Solute carrier family 35 member E1 (SLC35E1) in Canis lupus

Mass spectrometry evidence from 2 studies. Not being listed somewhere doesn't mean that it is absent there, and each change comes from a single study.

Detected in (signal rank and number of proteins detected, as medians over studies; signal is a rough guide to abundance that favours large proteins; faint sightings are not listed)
- endothelial colony-forming cells	rank 3700 of 7200 (1 study)

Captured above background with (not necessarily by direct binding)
- claudin 12 pull-down vs GFP alone — anti-GFP pull-downs from MDCK-C7 cells expressing tagged human claudins or GFP — 12x (n=4)
- claudin 15 pull-down vs GFP alone — anti-GFP pull-downs from MDCK-C7 cells expressing tagged human claudins or GFP — 3.2x (n=4)
- claudin 18.2 pull-down vs GFP alone — anti-GFP pull-downs from MDCK-C7 cells expressing tagged human claudins or GFP — 3.8x (n=4)
- claudin 5 pull-down vs GFP alone — anti-GFP pull-downs from MDCK-C7 cells expressing tagged human claudins or GFP — 5.6x (n=4)